Satb2 DNA-binding protein SATB, Rattus norvegicus

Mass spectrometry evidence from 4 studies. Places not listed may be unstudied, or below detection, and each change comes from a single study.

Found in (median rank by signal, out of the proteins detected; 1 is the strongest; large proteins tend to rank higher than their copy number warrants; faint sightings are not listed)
cortical neurons  #3100 of 4700 (1 study)

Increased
colonic epithelial cells isolated from male Wistar Munich rats; bile acid diet (1% w/w, 10 days) vs control diet: 1.3× (n=5)

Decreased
hippocampus of young (1.5-month-old) male rats; NHE6 knockout vs wild type: 1.8× (n=7)
lung tissue of rats; 6 h after oleic acid vs before treatment: 1.5× (n=3)